## Homo sapiens TRAF6 TNF receptor-associated factor 6

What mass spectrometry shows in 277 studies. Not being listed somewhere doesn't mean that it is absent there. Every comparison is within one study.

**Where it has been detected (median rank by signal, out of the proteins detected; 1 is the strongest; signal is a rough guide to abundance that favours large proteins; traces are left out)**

SK-OV-3 cells  #1500 of 4900 (1 study)
urothelial cells  #1900 of 7500 (1 study)
urothelial cells (Homo sapiens with BK polyomavirus)  #1900 of 7500 (1 study)
soleus muscle  #1700 of 5800 (1 study)
KURAMOCHI cells  #1900 of 5100 (1 study)
NIH:OVCAR-3 cells  #1900 of 4900 (1 study)
HMC3 cells  #2600 of 8200 (1 study)
umbilical vein endothelial cells  #2500 of 6500 (1 study)
telencephalic organoids  #2400 of 5900 (1 study)
MDA-MB-468 cells  #2900 of 8200 (2 studies, 2800 to 3000)
renal proximal tubular epithelial cells  #2800 of 7500 (1 study)
NCI-H929 cells  #3100 of 8500 (1 study)
renal proximal tubular epithelial cells (Homo sapiens with BK polyomavirus)  #2900 of 7500 (1 study)
head and neck squamous cell carcinoma tumor  #3300 of 9200 (1 study)
induced neurons  #3100 of 7600 (3 studies, 2900 to 3700)
mature monocyte-derived dendritic cells (Homo sapiens with human herpesvirus 2)  #2200 of 3800 (1 study)
blood platelets  #2200 of 3700 (2 studies, 1600 to 2700)
temporal artery  #2300 of 4200 (1 study)
MOLT-4 cells  #2600 of 5000 (1 study)
cardiac organoids  #3000 of 6600 (1 study)
BLM cells  #3300 of 7700 (1 study)
OVCAR-8 cells  #2900 of 6000 (1 study)
HEK293A cells  #2500 of 4400 (1 study)
blood  #2200 of 3400 (1 study)
SK-MEL-147 cells  #3400 of 8000 (1 study)
HL-60 cells  #2400 of 3800 (1 study)
OPM-2 cells  #3500 of 8100 (1 study)
iPSC-derived neurons  #3400 of 7500 (2 studies, 3100 to 3600)
A-498 cells  #3400 of 7400 (1 study)
lentoid bodies  #3700 of 8700 (1 study)
MOLM-13 cells  #3200 of 6600 (2 studies, 2000 to 4400)
H460 cells  #3200 of 6500 (1 study)
blood neutrophils  #2800 of 5000 (1 study)
occipital artery  #2600 of 4200 (1 study)
mature monocyte-derived dendritic cells (Homo sapiens with human herpesvirus 1)  #2500 of 3800 (1 study)
AML cells  #3000 of 5700 (1 study)
SH-SY5Y cells  #3700 of 8400 (6 studies, 3500 to 4700)
organotypic epidermis  #3300 of 6700 (1 study)
differentiated neural progenitor cells  #3200 of 5900 (1 study)
HFFF-TERT fibroblasts (Homo sapiens with human cytomegalovirus)  #3100 of 5800 (1 study)
patient-derived glioblastoma cells  #2600 of 4100 (1 study)
synovial membrane  #3400 of 7000 (1 study)
MM.1S cells  #3500 of 7000 (3 studies, 2800 to 4300)
intestinal organoid monolayers (Homo sapiens with microbial community)  #3300 of 6300 (1 study)
MDA-MB-231 cells  #3900 of 8500 (6 studies, 3200 to 6000)
JHOC-5 cells  #3000 of 5100 (1 study)
monocyte-derived macrophages  #3200 of 5800 (2 studies, 2800 to 3600)
HepG2 cells  #4000 of 8900 (2 studies, 3200 to 4800)
neutrophils  #3000 of 5000 (1 study)
peripheral blood mononuclear cells  #3400 of 6300 (3 studies, 3300 to 4300)
LPS141 cells  #3900 of 8200 (1 study)
BT40 cells  #2900 of 4600 (1 study)
GSC456 glioblastoma stem cells  #3600 of 7000 (1 study)
cerebral organoids  #3600 of 6800 (3 studies, 3000 to 4200)
liver sinusoidal endothelial cells  #3600 of 6800 (1 study)
OVSAHO cells  #3100 of 5000 (1 study)
Jurkat cells  #3600 of 6800 (9 studies, middle half 3500 to 4200)
bronchial epithelial cells  #3300 of 5500 (1 study)
HCT116 cells  #3900 of 7900 (6 studies, 1200 to 4800)
2-cell embryo  #3500 of 6100 (1 study)
iPSC-derived macrophages  #4200 of 9100 (1 study)
prostate cancer organoids  #3700 of 7100 (1 study)
SW1463 cells  #4100 of 8600 (1 study)
LGG275 astrocytoma cells  #3300 of 5300 (1 study)
RD cells  #3900 of 7700 (2 studies, 2900 to 5000)
HCCLM3 cells  #3400 of 5800 (1 study)
K562 cells  #3800 of 7300 (11 studies, middle half 3600 to 4300)
MUTZ-3 cells  #2900 of 4200 (1 study)
kidney tubular epithelial cells  #4300 of 9200 (1 study)
neural stem cells  #4200 of 8400 (2 studies, 3500 to 4900)
bronchial epithelial cells (Homo sapiens with Severe acute respiratory syndrome-related coronavirus)  #3400 of 5400 (1 study)
glioma stem cells  #4200 of 8500 (2 studies, 4100 to 4300)
LS180 cells  #4800 of 11000 (1 study)
mesangial cells  #3800 of 6800 (1 study)
thoracic aorta  #3800 of 6800 (1 study)
QBI-293 cells  #3800 of 7000 (1 study)
sperm  #3800 of 6800 (2 studies, 3100 to 4500)
esophagus  #3600 of 5900 (2 studies, 3200 to 3900)
SK-MEL-28 cells  #4800 of 11000 (1 study)
Ishikawa cells  #3800 of 6800 (1 study)
iPSC-derived astrocytes (Homo sapiens with JC polyomavirus)  #4000 of 7600 (1 study)
HaCaT cells  #4400 of 9000 (2 studies, 4300 to 4500)
H4 cells  #3300 of 5100 (1 study)
iPSC-derived microglia  #3800 of 6700 (2 studies, 3700 to 3900)
lung endothelial cells  #4300 of 8500 (1 study)
DKFZ-BT40 cells  #3500 of 5600 (1 study)
double-positive cells  #3600 of 5800 (1 study)
1321N1 cells  #4900 of 11000 (1 study)
HEK293T cells  #4100 of 7500 (14 studies, middle half 3700 to 4700)
skin organoid epidermis  #4000 of 7100 (1 study)
HT-29 cells  #4500 of 9100 (3 studies, 4200 to 5200)
neural progenitor cells  #4000 of 7300 (3 studies, 4000 to 4400)
colorectal cancer organoids  #3800 of 6400 (1 study)
SW480 cells  #4400 of 8500 (3 studies, 3400 to 4800)
liver spheroids  #3700 of 5900 (1 study)
THP-1 cells  #3700 of 5900 (3 studies, 2400 to 4700)
A673 cells  #3700 of 5900 (2 studies, 3500 to 3800)
SEM cells  #4300 of 8100 (1 study)
brain  #3800 of 6300 (1 study)
BT-474 cells  #3800 of 6100 (3 studies, 3200 to 4700)
bronchial epithelial cells (Homo sapiens with Severe acute respiratory syndrome coronavirus 2)  #3500 of 5400 (1 study)
neurons  #3700 of 5800 (1 study)
cortical organoids  #3800 of 6100 (1 study)
ES-2 cells  #3400 of 4800 (1 study)
microglia  #4100 of 7200 (1 study)
cardiac endothelial cells  #4500 of 8400 (1 study)
T47D cells  #3700 of 5600 (1 study)
glioblastoma  #4500 of 8300 (2 studies, 4300 to 4600)
DLD-1 cells  #4700 of 9300 (2 studies, 4500 to 5000)
Huh7 cells  #5100 of 11000 (1 study)
HEK293 cells  #4400 of 7900 (16 studies, middle half 4200 to 4900)
fibroblasts (Homo sapiens with Murine respirovirus)  #4200 of 7300 (1 study)
THP-1 macrophages  #3700 of 5500 (3 studies, 2800 to 4200)
THP-1 macrophages (Homo sapiens with Vaccinia virus)  #4200 of 7200 (1 study)
fibroblasts  #4300 of 7300 (1 study)
U-87 MG cells  #4400 of 7900 (2 studies, 4400 to 4500)
Calu-3 cells (Homo sapiens with Severe acute respiratory syndrome coronavirus 2)  #4400 of 7500 (2 studies, 3800 to 4900)
NALM-6 cells  #4500 of 8100 (1 study)
HUVEC  #4600 of 8500 (3 studies, 3700 to 4900)
kidney endothelial cells  #4700 of 8500 (1 study)
cultured cancer cells  #4600 of 8300 (1 study)
MV4-11 cells  #4400 of 7400 (3 studies, 4000 to 4500)
RKO cells  #4400 of 7300 (2 studies, 4100 to 4600)
U2OS cells  #4400 of 7500 (8 studies, middle half 3500 to 4700)
NCI-H660 cells  #5000 of 9500 (1 study)
KBM-7 cells  #4500 of 7500 (1 study)
WM239A cells  #4400 of 7200 (1 study)
NCI-H1975 cells  #4600 of 7900 (1 study)
adrenal gland  #4100 of 6300 (1 study)
blood outgrowth endothelial cells  #4700 of 8300 (1 study)
DAOY cells  #4300 of 7000 (1 study)
A375 cells  #4800 of 8500 (2 studies, 4700 to 4900)
iPSC-derived cardiomyocytes  #4900 of 8800 (2 studies, 4100 to 5700)
SUM159PT cells  #4000 of 6000 (2 studies, 3800 to 4300)
prostate cancer cells  #5100 of 9600 (1 study)
MDA-MB-231-LM2 cells  #3900 of 5600 (1 study)
K029A cells  #4300 of 6600 (1 study)
left ventricle  #4300 of 6700 (2 studies)
iPSC-derived myoblasts  #4000 of 5700 (1 study)
lung  #5200 of 9800 (2 studies, 4300 to 6100)
JJN-3 cells  #4900 of 8400 (1 study)
SK-MEL-2 cells  #4700 of 8000 (1 study)
Ramos cells  #4400 of 6800 (1 study)
EA.hy926 cells  #4700 of 7900 (2 studies, 3900 to 5500)
induced pluripotent stem cells  #5000 of 8800 (4 studies, 4800 to 5800)
HT-1080 cells  #4900 of 8500 (2 studies, 4700 to 5200)
1BR3-hTERT cells  #4600 of 7400 (1 study)
endothelial colony forming cells  #4900 of 8300 (1 study)
SaOS-2 cells  #4500 of 7000 (1 study)
MD55A3 cells  #4700 of 7700 (1 study)
brain endothelial cells  #5000 of 8500 (1 study)
ovarian tumor  #5100 of 8900 (1 study)
articular chondrocytes  #4600 of 7200 (1 study)
LP-1 cells  #4900 of 8100 (1 study)
CD34+ hematopoietic stem/progenitor cells  #4500 of 7000 (1 study)
dermal microvascular endothelial cells  #4400 of 6500 (1 study)
SK-N-BE(2) cells  #4700 of 7600 (1 study)
A549-ACE2 cells (Homo sapiens with Severe acute respiratory syndrome coronavirus 2)  #4300 of 6300 (1 study)
HAP1 cells  #4900 of 7900 (2 studies, 4400 to 5400)
GAMG cells  #4700 of 7400 (1 study)
iPSC-derived midbrain progenitor cells  #4500 of 6700 (1 study)
liver metastasis  #4600 of 7000 (1 study)
cancer cell lines  #4700 of 7300 (1 study)
aortic endothelial cells  #5100 of 8600 (1 study)
Flp-In T-REx 293 cells  #5100 of 8300 (1 study)
liver endothelial cells  #5100 of 8400 (1 study)
TEX cells  #4600 of 6800 (1 study)
medulloblastoma  #4900 of 7700 (2 studies, 4400 to 5500)
gastric cancer cell lines  #4900 of 7500 (1 study)
LS1034 cells  #5000 of 7900 (1 study)
A549 cells  #5100 of 8100 (7 studies, 3900 to 5800)
foreskin fibroblasts  #4800 of 7200 (1 study)
embryonic stem cells  #5500 of 9200 (2 studies, 4800 to 6200)
PC-3 cells  #5000 of 7600 (3 studies, 5000 to 5200)
mesenchymal stem cells  #5000 of 7500 (1 study)
hTERT RPE-1 cells  #5100 of 7800 (2 studies, 4800 to 5300)
white matter  #4800 of 6900 (1 study)
melanoma cells  #5000 of 7400 (1 study)
MCF7 cells  #5100 of 7600 (5 studies, 3800 to 5700)
RC-K8 cells  #5200 of 7800 (1 study)
LM2 cells  #5000 of 7400 (1 study)
COR-L24 cells  #5400 of 8500 (1 study)
prefrontal cortex  #5400 of 8500 (1 study)
iPSC-derived retinal pigment epithelium  #5100 of 7600 (1 study)
embryoid bodies  #5000 of 7200 (1 study)
A431 cells  #5300 of 7900 (1 study)
A549 cells (Homo sapiens with Influenza A virus)  #5600 of 8800 (2 studies, 5400 to 5800)
LNCaP cells  #5700 of 8800 (1 study)
medulloblastoma tumor  #5500 of 8300 (1 study)
PANC-1 cells  #5400 of 7800 (3 studies, 4300 to 5500)
ARPE-19 cells  #5500 of 8300 (1 study)
leukemic stem/progenitor cells  #5400 of 7800 (1 study)
MAST109 cells  #5800 of 8700 (1 study)
trophectoderm-like cells  #5800 of 8600 (1 study)
iPSC-derived neural cells  #5700 of 8300 (1 study)
HEK293 Flp-In cells  #5800 of 8400 (1 study)
colorectal tumor  #6300 of 10000 (1 study)
PSN1 cells  #6100 of 8900 (1 study)
T-REx-293 cells  #6200 of 8900 (1 study)
lymphoma cell lines  #6300 of 9100 (1 study)
D283 Med cells  #6600 of 9600 (1 study)

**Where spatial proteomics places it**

cytosol  U2OS cells, iNeurons

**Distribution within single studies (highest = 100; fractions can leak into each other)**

HCC1143 cells 100, T47D cells 78, SUM149PT cells 76, BT-20 cells 67, down to HCC38 cells 48
DND-41 cells 100, COG-LL-402h cells 91, COG-LL-394h cells 81, RCH-ACV cells 78, down to CCRF-SB cells 40
BLM cells 100, SK-MEL-147 cells 97, Jurkat cells 85, LPS141 cells 78, down to NCI-H2030 cells 18
SK-OV-3 cells 100, KURAMOCHI cells 78, NIH:OVCAR-3 cells 49, JHOC-5 cells 34, down to ES-2 cells 27
fractions of neural stem cells: cytosol 100, whole 81, nucleus 42
K562 cells 100, NOMO-1 cells 76, MOLM-16 cells 39

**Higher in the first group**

EBV infection (2 days) vs uninfected — primary B cells isolated from human peripheral blood and cultured — 1.3× (n=3)
SARS-CoV-2 infection (24 h) vs mock — human Calu-3 cells — 1.4× (n=3)
ancestral SARS-CoV-2 (3 days) vs UV-inactivated ancestral virus — human Calu-3 lung adenocarcinoma cells — 1.3× (n=3)
ancestral SARS-CoV-2 (3 days) vs not infected — human Calu-3 lung adenocarcinoma cells — 1.4× (n=3)
alpha variant SARS-CoV-2 (3 days) vs not infected — human Calu-3 lung adenocarcinoma cells — 1.4× (n=3)
day 70 vs day 0 of differentiation — human cerebral organoids derived from stem cells — 1.3× (n=4)
day 120 vs day 0 of differentiation — human cerebral organoids derived from stem cells — 1.4× (n=4)
cortical organoids (IDMA medium) vs undifferentiated iPSCs — 10-week cortical organoids differentiated from human induced pluripotent stem cells vs human induced pluripotent stem cells (UCLiOO017-A-1 line) — 2.3× (n=3)
cortical organoids (BrainPhys medium) vs undifferentiated iPSCs — 10-week cortical organoids differentiated from human induced pluripotent stem cells vs human induced pluripotent stem cells (UCLiOO017-A-1 line) — 3.5× (n=3)
MRPS31 knockout vs wild type — human HEK293 cells — 1.8× (n=4)
Inflachromene (5 days) vs untreated — proliferative early-passage human IMR90 lung fibroblasts — 1.5× (n=3)
Ngn2-induced neurons (18 days) vs hiPSCs — human hiPSC-derived Ngn2-induced neurons vs human hiPSCs — 4.9× (n=2)
day 4 vs day 0 of neuronal differentiation — H9 human embryonic stem cells differentiating into induced neurons by NGN2 induction — 1.3× (n=2)
day 6 vs day 0 of neuronal differentiation — H9 human embryonic stem cells differentiating into induced neurons by NGN2 induction — 1.3× (n=2)
day 8 vs day 0 of neuronal differentiation — H9 human embryonic stem cells differentiating into induced neurons by NGN2 induction — 1.9× (n=2)
day 10 vs day 0 of neuronal differentiation — H9 human embryonic stem cells differentiating into induced neurons by NGN2 induction — 2.2× (n=2)
day 12 vs day 0 of neuronal differentiation — H9 human embryonic stem cells differentiating into induced neurons by NGN2 induction — 1.8× (n=2)
day 7 of neuronal induction vs undifferentiated iPSCs — human iPSC-derived cells carrying doxycycline-inducible NGN2, cultured feeder-free — 3× (n=3)
day 14 of neuronal induction vs undifferentiated iPSCs — human iPSC-derived cells carrying doxycycline-inducible NGN2, cultured feeder-free — 3.1× (n=3)
day 17 of differentiation vs day 0 — human induced pluripotent stem cells differentiated into keratinocytes in culture — 1.6× (n=5)
day 7 of neuronal differentiation vs undifferentiated iPSCs — human KOLF2.1J iPSCs differentiated into neurons in culture — 2.7× (n=5)
day 10 of neuronal differentiation vs undifferentiated iPSCs — human KOLF2.1J iPSCs differentiated into neurons in culture — 3.4× (n=5)
day 14 of neuronal differentiation vs undifferentiated iPSCs — human KOLF2.1J iPSCs differentiated into neurons in culture — 3.7× (n=5)
day 21 of neuronal differentiation vs undifferentiated iPSCs — human KOLF2.1J iPSCs differentiated into neurons in culture — 3.2× (n=5)
day 28 of neuronal differentiation vs undifferentiated iPSCs — human KOLF2.1J iPSCs differentiated into neurons in culture — 1.9× (n=5)
day 5 vs day 3 of doxycycline-induced NGN3 differentiation — human NGN3-inducible iPSC-derived neurons (NGN3m line) differentiated in culture — quantified only in Day 5 (n=3)
lymphocyte-rich hepatocellular carcinoma vs adjacent normal tissue — formalin-fixed paraffin-embedded liver tissue from patients with hepatocellular carcinoma — quantified only in lymphocyte-rich HCC (n=13)
day 15 of differentiation vs day 0, wild type — human LUHMES cells differentiated towards neurons in culture — quantified only in WT day 15 (n=3)
TGF-β1 (10 days) vs untreated — human MCF10A cells — 1.3× (n=2)
PMA vs untreated — human MO3.13 oligodendroglial cell line — 1.9× (n=3)
day 10 vs day 1 of differentiation, without IGF1 — primary human myotubes differentiated in culture from skeletal muscle myoblasts in serum-free medium — 1.6× (n=4)
day 10 vs day 1 of differentiation, with IGF1 — primary human myotubes differentiated in culture from skeletal muscle myoblasts in serum-free medium — 1.9× (n=4)
day 8 vs day 0 of neuronal induction, 2D culture — human ReNcell neural stem cells differentiated into neurons — 1.6× (n=2)
day 18 vs day 0 of neuronal induction, 2D culture — human ReNcell neural stem cells differentiated into neurons — 1.5× (n=2)
day 18 vs day 0 of neuronal induction, 3D culture — human ReNcell neural stem cells differentiated into neurons — 1.4× (n=2)
differentiated vs undifferentiated, wild type — human SH-SY5Y neuroblastoma cells — 1.8× (n=3)
Semliki Forest virus infection vs mock — human THP-1 cells — 2.2× (n=4)

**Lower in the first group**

Sendai virus (6 h) vs uninfected — human fibroblast cells — 1.4× (n=2)
Sendai virus (8 h) vs uninfected — human fibroblast cells — 1.8× (n=2)
chronic heat stress 39 °C for 1 day vs 37 °C, Hsp90β knockout — human HEK293T cells — 1.5× (n=3)
chronic heat stress 39 °C for 4 days vs 37 °C, Hsp90β knockout — human HEK293T cells — 1.5× (n=3)
palbociclib (7 days) vs DMSO — serum-free culture medium of human MDA-MB-231 breast cancer cells — 1.4× (n=3)
500 nM brequinar (7 days) vs DMSO — human PaTu-8902 pancreatic cancer cells — 1.3× (n=3)
H2O2 (20 min) vs untreated — chromatin fraction of human U2OS cells — 1.6× (n=4)
H2O2 (60 min) vs untreated — chromatin fraction of human U2OS cells — 3.4× (n=4)

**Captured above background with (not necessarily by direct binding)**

ubiquitin pull-down vs empty beads — Strep-Tactin pull-downs from human HEK293T cell lysate — quantified only in ubiquitin (n=3)
anti-GFP vs anti-IgG pull-down, cells expressing GFP — immunoprecipitates from human HEK293T cells — quantified only in anti-GFP, GFP (n=3)
anti-GFP vs anti-IgG pull-down, cells expressing GFP-SPP — immunoprecipitates from human HEK293T cells — quantified only in anti-GFP, GFP-SPP (n=3)
anti-GFP vs anti-IgG pull-down, cells expressing mRFP-Q74 and GFP — immunoprecipitates from human HEK293T cells — quantified only in anti-GFP, Q74+GFP (n=3)
anti-GFP vs anti-IgG pull-down, cells expressing mRFP-Q74 and GFP-SPP — immunoprecipitates from human HEK293T cells — quantified only in anti-GFP, Q74+SPP (n=3)
NUDT5-3xFlag pull-down vs untagged control pull-down — anti-FLAG pull-downs from human HEK293T cells — 7× (n=3, technical repeats)
NUDT5 Y74F-3xFlag pull-down vs untagged control pull-down — anti-FLAG pull-downs from human HEK293T cells — 4.8× (n=3, technical repeats)

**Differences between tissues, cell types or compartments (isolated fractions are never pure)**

nucleus vs cytosol, resting cells — Homo sapiens CD4+ T cells — 2× lower (n=3)
membrane/organelle fraction vs cytosol, resting cells — Homo sapiens CD4+ T cells — 2.1× lower (n=3)
KURAMOCHI vs OVSAHO cells — Homo sapiens — 2.6× higher (n=6)
KURAMOCHI vs NIHOVCAR3 cells — Homo sapiens — 1.6× higher (n=6)
nucleus vs whole cell input — human neural stem cells — 1.9× lower (n=4)
nucleus vs cytosol — human neural stem cells — 2.3× lower (n=4)

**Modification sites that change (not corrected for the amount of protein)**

S507 phosphorylation (Q9Y4K3): 30 min anti-IgM stimulation vs unstimulated, both with DMSO solvent — human BL-2 Burkitt lymphoma cells — 3.1× higher (n=2)